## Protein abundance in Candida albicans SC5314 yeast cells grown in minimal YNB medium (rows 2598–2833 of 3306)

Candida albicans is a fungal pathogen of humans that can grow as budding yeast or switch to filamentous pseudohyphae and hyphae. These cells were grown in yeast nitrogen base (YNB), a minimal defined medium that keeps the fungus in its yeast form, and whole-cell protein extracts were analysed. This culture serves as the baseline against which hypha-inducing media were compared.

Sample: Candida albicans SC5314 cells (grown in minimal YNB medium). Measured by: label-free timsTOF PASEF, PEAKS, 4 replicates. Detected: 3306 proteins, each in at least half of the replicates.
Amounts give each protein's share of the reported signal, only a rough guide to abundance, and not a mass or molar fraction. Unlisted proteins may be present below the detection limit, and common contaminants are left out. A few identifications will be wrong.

| rank | gene | name | share (ppm) |
| --- | --- | --- | --- |
| 2598 | orf19.9690 | WD_REPEATS_REGION domain-containing protein | 4.2 |
| 2599 | VPS13 | Vacuolar protein sorting-associated protein | 4.2 |
| 2600 | orf19.8659 | CinA domain-containing protein | 4.2 |
| 2601 | orf19.13362 | Endoplasmic reticulum-Golgi intermediate compartment protein | 4.2 |
| 2602 | DIP5 | Dip5p | 4.1 |
| 2603 | orf19.13239 | Trafficking protein particle complex subunit BET3 | 4.1 |
| 2604 | orf19.7375 | U2 small nuclear ribonucleoprotein B | 4.1 |
| 2605 | MHP1 | Mhp1p | 4.1 |
| 2606 | RIX1 | Pre-rRNA-processing protein RIX1 | 4.1 |
| 2607 | orf19.9520 | Transmembrane protein | 4.1 |
| 2608 | orf19.8643 | CYCLIN domain-containing protein | 4.1 |
| 2609 | MAD1 | Spindle assembly checkpoint component MAD1 | 4.1 |
| 2610 | CCC2 | Cu(2+)-transporting P-type ATPase | 4.1 |
| 2611 | orf19.8405 | Phospholipid-transporting ATPase | 4.1 |
| 2612 | orf19.11728 | Glucose-induced degradation complex subunit | 4.1 |
| 2613 | LEM3 | Lem3p | 4 |
| 2614 | orf19.13483 | Mitochondrial genome maintenance protein Mgr2 | 4 |
| 2615 | SNF6 | Chromatin modification-related protein EAF6 | 4 |
| 2616 | orf19.10062 | WD_REPEATS_REGION domain-containing protein | 4 |
| 2617 | CAALFM_C301440CA | Mediator complex subunit 9 | 4 |
| 2618 | orf19.13012 | Putative lipoate-protein ligase A | 4 |
| 2619 | orf19.12897 | Oxidant-induced cell-cycle arrest protein 5 | 4 |
| 2620 | orf19.10812 | CBM21 domain-containing protein | 4 |
| 2621 | orf19.8903 | Adaptin_N domain-containing protein | 3.9 |
| 2622 | RIX7 | Putative AAA family ATPase | 3.9 |
| 2623 | orf19.12755 | DUF1783-domain-containing protein | 3.9 |
| 2624 | orf19.10977 | Deubiquitination module subunit | 3.9 |
| 2625 | orf19.13257 | Ribosomal RNA-processing protein 7 | 3.9 |
| 2626 | PRP42 | mRNA splicing protein | 3.9 |
| 2627 | RPC11 | DNA-directed RNA polymerase subunit | 3.9 |
| 2628 | NOC4 | Ribosome biosynthesis protein | 3.9 |
| 2629 | orf19.7580 | V-SNARE coiled-coil homology domain-containing protein | 3.9 |
| 2630 | PRS | proline--tRNA ligase | 3.9 |
| 2631 | orf19.7497 | Cullin | 3.9 |
| 2632 | orf19.14048 | Protein YIP | 3.9 |
| 2633 | orf19.1618.1 | DUF1748-domain-containing protein | 3.9 |
| 2634 | PSP1 | Psp1p | 3.9 |
| 2635 | orf19.7504 | PRKG1_interact domain-containing protein | 3.9 |
| 2636 | orf19.7321 | Striatin domain-containing protein | 3.9 |
| 2637 | SPT7 | SAGA histone acetyltransferase complex subunit | 3.9 |
| 2638 | orf19.178 | Peroxisomal biogenesis factor 11 | 3.9 |
| 2639 | orf19.9235 | MI domain-containing protein | 3.9 |
| 2640 | LRO1 | Phospholipid:diacylglycerol acyltransferase | 3.8 |
| 2641 | MSW1 | tryptophan--tRNA ligase | 3.8 |
| 2642 | CYR1 | Adenylate cyclase | 3.8 |
| 2643 | orf19.9586 | Leucine rich repeat protein | 3.8 |
| 2644 | HMA1 | tRNA threonylcarbamoyladenosine dehydratase | 3.8 |
| 2645 | orf19.10957 | Rho-GAP domain-containing protein | 3.8 |
| 2646 | orf19.13944 | Transcription elongation factor 1 homolog | 3.8 |
| 2647 | orf19.8645 | Lysophosphatidic acid acyltransferase | 3.8 |
| 2648 | PSD1 | Phosphatidylserine decarboxylase proenzyme 1, mitochondrial | 3.8 |
| 2649 | MED11 | Mediator of RNA polymerase II transcription subunit 11 | 3.8 |
| 2650 | orf19.9453 | GCR1_C domain-containing protein | 3.8 |
| 2651 | ALG5 | dolichyl-phosphate beta-glucosyltransferase | 3.8 |
| 2652 | orf19.7450 | Bud neck involved protein | 3.8 |
| 2653 | orf19.7952 | NAD(P)-binding protein | 3.7 |
| 2654 | orf19.7615 | Trafficking protein particle complex subunit | 3.7 |
| 2655 | FCR3 | Fcr3p | 3.7 |
| 2656 | orf19.2397.2 | DUF833-domain-containing protein | 3.7 |
| 2657 | PTK2 | Protein kinase | 3.7 |
| 2658 | orf19.13342 | Peroxisomal membrane protein PMP47B | 3.7 |
| 2659 | COX19 | Cytochrome c oxidase assembly protein COX19 | 3.7 |
| 2660 | MED7 | Mediator of RNA polymerase II transcription subunit 7 | 3.7 |
| 2661 | TAF4 | Transcription initiation factor TFIID subunit 4 | 3.7 |
| 2662 | orf19.10637 | Translin | 3.7 |
| 2663 | orf19.8053 | mRNA-decapping enzyme subunit 1 | 3.7 |
| 2664 | orf19.10683 | EF-hand domain-containing protein | 3.7 |
| 2665 | SRB5 | Mediator of RNA polymerase II transcription subunit 18 | 3.6 |
| 2666 | FGR51 | Fgr51p | 3.6 |
| 2667 | orf19.11662 | Phosphatase | 3.6 |
| 2668 | SET2 | Histone-lysine N-methyltransferase, H3 lysine-36 specific | 3.6 |
| 2669 | orf19.13905 | Sulfhydryl oxidase | 3.6 |
| 2670 | URK1 | Uridine kinase | 3.6 |
| 2671 | SNF5 | Snf5p | 3.6 |
| 2672 | RFX2 | RFX-like DNA-binding protein RFX2 | 3.6 |
| 2673 | RPP1 | RNA-binding RNA processing protein | 3.6 |
| 2674 | OPY1 | PH domain-containing protein | 3.6 |
| 2675 | orf19.7023 | PWWP domain-containing protein | 3.6 |
| 2676 | orf19.12307 | TRAMP complex RNA-binding subunit | 3.6 |
| 2677 | ABG1 | Protein BIG1 | 3.6 |
| 2678 | orf19.11559 | Exosome non-catalytic core subunit | 3.6 |
| 2679 | MED4 | Mediator of RNA polymerase II transcription subunit 4 | 3.6 |
| 2680 | orf19.8733 | MICOS complex subunit | 3.5 |
| 2681 | orf19.8978 | PCI domain-containing protein | 3.5 |
| 2682 | RNY1-B | Ribonuclease T2-like 1-B | 3.5 |
| 2683 | orf19.12604 | F-box domain-containing protein | 3.5 |
| 2684 | DAO2 | Dao2p | 3.5 |
| 2685 | CPD1 | 2',3'-cyclic-nucleotide 3'-phosphodiesterase | 3.5 |
| 2686 | orf19.13638 | Ribosomal RNA-processing protein 43 | 3.5 |
| 2687 | orf19.10381 | Glutaredoxin domain-containing protein | 3.5 |
| 2688 | orf19.12743 | CMD domain-containing protein | 3.5 |
| 2689 | orf19.9146 | Cation-transporting ATPase | 3.5 |
| 2690 | ARP1 | Actin-related protein 1 | 3.5 |
| 2691 | FIS1 | Mitochondrial fission 1 protein | 3.4 |
| 2692 | BNA4 | Kynurenine 3-monooxygenase | 3.4 |
| 2693 | RFG1 | Repressor of filamentous growth 1 | 3.4 |
| 2694 | orf19.12973 | RNA exonuclease | 3.4 |
| 2695 | orf19.12198 | Alkaline phosphatase | 3.4 |
| 2696 | orf19.13475 | Ubiquitin ligase-binding protein BUL2 | 3.4 |
| 2697 | orf19.7341.1 | Uncharacterized protein | 3.4 |
| 2698 | orf19.1667.1 | CHCH domain-containing protein | 3.4 |
| 2699 | orf19.9946 | tRNA(Phe) 7-[(3-amino-3-carboxypropyl)-4-demethylwyosine(37)-N(4)]-methyltransferase | 3.4 |
| 2700 | PRI2 | DNA primase large subunit | 3.4 |
| 2701 | orf19.9905 | Origin recognition complex subunit 5 | 3.3 |
| 2702 | orf19.8613 | Uncharacterized protein | 3.3 |
| 2703 | orf19.10932 | PWWP domain-containing protein | 3.3 |
| 2704 | EDC3 | Enhancer of mRNA-decapping protein 3 | 3.3 |
| 2705 | TFA1 | Transcription factor TFIIE subunit | 3.3 |
| 2706 | GPM2 | Phosphoglycerate mutase | 3.3 |
| 2707 | GZF3 | Transcriptional regulator GZF3 | 3.3 |
| 2708 | orf19.9076 | Protein BFR2 | 3.3 |
| 2709 | CBP4 | Assembly factor CBP4 | 3.3 |
| 2710 | GET1 | Golgi to ER traffic protein 1 | 3.3 |
| 2711 | orf19.13813 | Iron-sulfur cluster assembly protein | 3.3 |
| 2712 | ATG18 | Autophagy-related protein 18 | 3.3 |
| 2713 | SET3 | Histone-binding protein | 3.3 |
| 2714 | VID21 | Chromatin modification-related protein EAF1 | 3.3 |
| 2715 | orf19.2318.1 | MARVEL domain-containing protein | 3.3 |
| 2716 | NCS2 | Cytoplasmic tRNA 2-thiolation protein 2 | 3.3 |
| 2717 | orf19.13341 | Ovule protein | 3.3 |
| 2718 | ENA21 | P-type Na(+) transporter | 3.2 |
| 2719 | orf19.12980 | Golgi apparatus membrane protein TVP38 | 3.2 |
| 2720 | orf19.7304 | Transmembrane protein | 3.2 |
| 2721 | RRT14 | Regulator of rDNA transcription 14 | 3.2 |
| 2722 | COX11 | Cox11p | 3.2 |
| 2723 | orf19.12514 | Spindle pole body component | 3.2 |
| 2724 | RCF1 | Respiratory supercomplex factor 1, mitochondrial | 3.2 |
| 2725 | SPE1 | Ornithine decarboxylase | 3.2 |
| 2726 | MTG1 | Putative GTPase | 3.2 |
| 2727 | TOP2 | DNA topoisomerase 2 | 3.2 |
| 2728 | orf19.6175 | Fcf2 domain-containing protein | 3.2 |
| 2729 | orf19.6187 | PfkB domain-containing protein | 3.2 |
| 2730 | DOT4 | Ubiquitin-specific protease | 3.2 |
| 2731 | orf19.12003 | DUF788-domain-containing protein | 3.2 |
| 2732 | DOT1 | Histone-lysine N-methyltransferase, H3 lysine-79 specific | 3.2 |
| 2733 | HIR2 | Protein HIR2 | 3.2 |
| 2734 | orf19.8880 | Putative RNA methyltransferase | 3.2 |
| 2735 | orf19.12032 | Putative methyltransferase | 3.2 |
| 2736 | orf19.12702 | Meiotically up-regulated gene 70 protein | 3.2 |
| 2737 | BUD6 | Bud6p | 3.2 |
| 2738 | orf19.446.2 | NADH dehydrogenase [ubiquinone] 1 beta subcomplex subunit 7 | 3.1 |
| 2739 | EXG2 | Glucan 1,3-beta-glucosidase 2 | 3.1 |
| 2740 | NTE1 | Lysophospholipase NTE1 | 3.1 |
| 2741 | FGR32 | Fgr32p | 3.1 |
| 2742 | orf19.13794 | MIND complex subunit | 3.1 |
| 2743 | orf19.8059 | polynucleotide adenylyltransferase | 3.1 |
| 2744 | ERG7 | Lanosterol synthase | 3.1 |
| 2745 | orf19.7670 | Ca2+:H+ antiporter | 3.1 |
| 2746 | JIP5 | WD repeat-containing protein JIP5 | 3.1 |
| 2747 | ABD1 | mRNA cap guanine-N(7) methyltransferase | 3.1 |
| 2748 | PHO23 | Chromatin modification-related protein | 3 |
| 2749 | CAALFM_C201920CA | Patatin-like phospholipase domain-containing protein CaO19.1504 | 3 |
| 2750 | SMC4 | Structural maintenance of chromosomes protein | 3 |
| 2751 | orf19.8981 | Ca(2+)-binding ATP:ADP antiporter | 3 |
| 2752 | TPO3 | Spermine transporter | 3 |
| 2753 | orf19.11996 | NAD(P)-binding protein | 3 |
| 2754 | RNA14 | mRNA 3'-end-processing protein RNA14 | 3 |
| 2755 | orf19.12685 | Acyl-CoA thioesterase II | 3 |
| 2756 | DOT6 | Dot6p | 3 |
| 2757 | RBT4 | Secreted protein RBT4 | 3 |
| 2758 | orf19.14205 | Secreted protein | 3 |
| 2759 | PEL1 | CDP-diacylglycerol--glycerol-3-phosphate 3-phosphatidyltransferase | 3 |
| 2760 | orf19.14213 | Sphinganine-1-phosphate aldolase | 3 |
| 2761 | SHA3 | Putative serine/threonine protein kinase | 2.9 |
| 2762 | orf19.10034 | Ubiquitin-protein ligase | 2.9 |
| 2763 | orf19.12487 | Uncharacterized protein | 2.9 |
| 2764 | orf19.8293 | Microtubule-binding protein | 2.9 |
| 2765 | orf19.13235 | AN1-type domain-containing protein | 2.9 |
| 2766 | CAALFM_C209910CA | Dolichyl-diphosphooligosaccharide--protein glycosyltransferase subunit 4 | 2.9 |
| 2767 | RAC1 | Rho family GTPase | 2.9 |
| 2768 | orf19.3223.1 | NADH dehydrogenase [ubiquinone] 1 beta subcomplex subunit 10 | 2.9 |
| 2769 | SPT4 | Transcription elongation factor SPT4 | 2.9 |
| 2770 | DAD1 | DASH complex subunit DAD1 | 2.9 |
| 2771 | SIP5 | Protein SIP5 | 2.9 |
| 2772 | orf19.6980 | Putative serine/threonine protein kinase | 2.9 |
| 2773 | NST1 | Stress response protein NST1 | 2.9 |
| 2774 | MODF | Modfp | 2.9 |
| 2775 | HIS3 | Imidazoleglycerol-phosphate dehydratase | 2.9 |
| 2776 | orf19.7593 | asparaginase | 2.8 |
| 2777 | orf19.11496 | AMP-binding domain-containing protein | 2.8 |
| 2778 | ECM15 | Ecm15p | 2.8 |
| 2779 | orf19.10819 | Reverse transcriptase domain-containing protein | 2.8 |
| 2780 | SMC1 | Structural maintenance of chromosomes protein | 2.8 |
| 2781 | orf19.12211 | Low temperature requirement A | 2.8 |
| 2782 | DAO1 | Dao1p | 2.8 |
| 2783 | orf19.8730 | dTMP kinase | 2.8 |
| 2784 | PXP2 | Acyl-coenzyme A oxidase | 2.8 |
| 2785 | orf19.7985 | CULLIN_2 domain-containing protein | 2.8 |
| 2786 | TSR3 | 18S rRNA aminocarboxypropyltransferase | 2.7 |
| 2787 | orf19.10502 | PCNA-clamp-associated factor | 2.7 |
| 2788 | SNX3 | Sorting nexin-3 | 2.7 |
| 2789 | SGD1 | Sgd1p | 2.7 |
| 2790 | orf19.4593.1 | Complex1_LYR_dom domain-containing protein | 2.7 |
| 2791 | NOP6 | Nop6p | 2.7 |
| 2792 | orf19.7806 | PSP1 C-terminal domain-containing protein | 2.7 |
| 2793 | orf19.7982 | Nuclear control of ATPase protein 2 | 2.7 |
| 2794 | TIM12 | Mitochondrial import inner membrane translocase subunit | 2.7 |
| 2795 | orf19.13613 | Putative oxidoreductase | 2.7 |
| 2796 | orf19.4450.1 | ATP synthase subunit e, mitochondrial | 2.7 |
| 2797 | PMC1 | Calcium-transporting ATPase | 2.7 |
| 2798 | orf19.9996 | Pheromone-regulated membrane protein 10 | 2.7 |
| 2799 | orf19.6608 | DDE-1 domain-containing protein | 2.7 |
| 2800 | SIT1 | Siderophore transporter | 2.7 |
| 2801 | VPS35 | Vacuolar protein sorting-associated protein 35 | 2.7 |
| 2802 | SAC7 | Sac7p | 2.7 |
| 2803 | orf19.8608 | DOPA-like domain-containing protein | 2.7 |
| 2804 | HEX1 | Beta-hexosaminidase | 2.7 |
| 2805 | orf19.8973 | Cu/Pi carrier | 2.6 |
| 2806 | SEN1 | Putative DNA/RNA helicase | 2.6 |
| 2807 | PXA2 | ATP-binding cassette long-chain fatty acid transporter | 2.6 |
| 2808 | orf19.9333 | Autophagy-related protein 33 | 2.6 |
| 2809 | orf19.4340.1 | Sm protein F | 2.6 |
| 2810 | VPS53 | Vps53p | 2.6 |
| 2811 | LEA1 | U2 small nuclear ribonucleoprotein A' | 2.6 |
| 2812 | RIM2 | Mitochondrial thiamine pyrophosphate carrier 1 | 2.6 |
| 2813 | CHT4 | Chitinase 4 | 2.6 |
| 2814 | OCA1 | Putative tyrosine-protein phosphatase OCA1 | 2.6 |
| 2815 | HGT8 | Hgt8p | 2.5 |
| 2816 | SET5 | Histone-lysine N-methyltransferase SET5 | 2.5 |
| 2817 | HAP2 | Transcriptional activator HAP2 | 2.5 |
| 2818 | AIF1 | Pyr_redox_2 domain-containing protein | 2.5 |
| 2819 | DSL1 | Dsl1p | 2.5 |
| 2820 | SEC12 | Guanine nucleotide-exchange factor SEC12 | 2.5 |
| 2821 | orf19.10455 | Protein FMP25, mitochondrial | 2.5 |
| 2822 | orf19.6247.1 | Mitochondrial outer membrane translocase complex, subunit Tom5 | 2.5 |
| 2823 | orf19.13305 | Urb2 domain-containing protein | 2.5 |
| 2824 | orf19.9003 | MFS domain-containing protein | 2.5 |
| 2825 | CGI121 | EKC/KEOPS complex subunit CGI121 | 2.5 |
| 2826 | MON2 | Mon2p | 2.5 |
| 2827 | AGO1 | Ago1p | 2.5 |
| 2828 | orf19.8321 | C2H2-type domain-containing protein | 2.5 |
| 2829 | orf19.12754 | Endo/exonuclease/phosphatase domain-containing protein | 2.5 |
| 2830 | orf19.13830 | UDENN domain-containing protein | 2.5 |
| 2831 | FLU1 | Major facilitator superfamily multidrug transporter FLU1 | 2.5 |
| 2832 | orf19.9766 | Casein kinase | 2.5 |
| 2833 | orf19.9558 | Vacuolar protein sorting-associated protein 54 | 2.5 |